**Sus scrofa CCL16 – C-C motif chemokine**

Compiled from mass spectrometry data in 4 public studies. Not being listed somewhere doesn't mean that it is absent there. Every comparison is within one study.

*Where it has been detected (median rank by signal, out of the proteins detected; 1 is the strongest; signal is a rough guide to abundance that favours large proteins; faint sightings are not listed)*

articular cartilage; rank 310 of 520 (1 study)
cerebrospinal fluid; rank 470 of 740 (1 study)
liver; rank 2600 of 5600 (1 study)

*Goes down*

blood plasma of female Yorkshire pigs depleted of abundant proteins, 36 h into the experiment; abdominal sepsis with early APRV vs sham laparotomy: 2.6× (n=4)